Glutathione S-transferase Mu 4 (Gstm4), Rattus norvegicus [Q5BK56]

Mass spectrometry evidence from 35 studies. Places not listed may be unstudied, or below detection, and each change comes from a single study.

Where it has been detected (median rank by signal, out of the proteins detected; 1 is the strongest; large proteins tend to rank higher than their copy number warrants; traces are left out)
Sertoli cells	no. 320 of 4400 (1 study)
cerebral cortex	no. 310 of 3900 (1 study)
spermatocytes	no. 840 of 4300 (1 study)
INS-1E cells	no. 1600 of 10000 (1 study)
kidney	no. 1400 of 7300 (3 studies, 1100 to 2000)
lateral septum	no. 1100 of 3800 (1 study)
primary hepatocytes	no. 830 of 2200 (1 study)
spermatids	no. 1200 of 4200 (1 study)
skeletal muscle	no. 1200 of 3400 (1 study)
liver	no. 1300 of 3600 (8 studies, middle half 1100 to 1400)
prostate	no. 1400 of 3900 (1 study)
heart left ventricle	no. 1400 of 3400 (3 studies, 320 to 1800)
heart	no. 2000 of 5500 (2 studies, 1100 to 2800)
NR8383 cells	no. 2400 of 6000 (1 study)
testis	no. 2100 of 4400 (2 studies, 1900 to 2400)
INS-1 832/13 cells	no. 2200 of 3200 (1 study)
lung	no. 3300 of 7600 (2 studies, 1500 to 5200)
medial prefrontal cortex	no. 2600 of 4500 (1 study)
neurointermediate lobe of pituitary	no. 3700 of 7400 (2 studies, 2600 to 4800)
left atrium	no. 3300 of 5600 (1 study)
right ventricle	no. 3200 of 5300 (1 study)
right atrium	no. 3400 of 5700 (1 study)
spinal cord	no. 3900 of 6700 (2 studies, 3100 to 4700)
trigeminal ganglion	no. 3400 of 4800 (1 study)
cultured neuronal cells	no. 3900 of 6300 (1 study)
kidney tubules	no. 3800 of 5900 (1 study)
left ventricle	no. 3600 of 5400 (1 study)
hippocampus	no. 4700 of 8000 (3 studies, 2600 to 5500)

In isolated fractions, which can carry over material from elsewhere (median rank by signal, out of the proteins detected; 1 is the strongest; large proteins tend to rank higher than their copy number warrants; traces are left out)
INS-1E cells, cytoplasm	no. 630 of 6800 (1 study)

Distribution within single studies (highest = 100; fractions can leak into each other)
skeletal muscle 100, lung 82, kidney 59, testis 42
fractions of INS-1E cells: cytoplasm 100, whole 27, nucleus 2, membranes 1

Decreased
MCAO with 7 days reperfusion vs sham, in right cerebral cortex of adult rats: 1.6x (n=4)
bile acid diet (1% w/w, 10 days) vs control diet, in colonic epithelial cells isolated from male Wistar Munich rats: 1.3x (n=5)

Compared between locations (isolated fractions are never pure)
brain vs liver, in Rattus norvegicus: 2.2x lower (n=3)
cytoplasm vs total lysate, in Rattus norvegicus INS-1E cells: 2.8x higher (n=3)
membrane fraction vs total lysate, in Rattus norvegicus INS-1E cells: 30x lower (n=3)
nucleus vs total lysate, in Rattus norvegicus INS-1E cells: 19x lower (n=3)
kidney vs liver, in Rattus norvegicus: quantified only in liver (n=3)
leg muscle vs kidney, in Rattus norvegicus: 1.8x higher (n=4)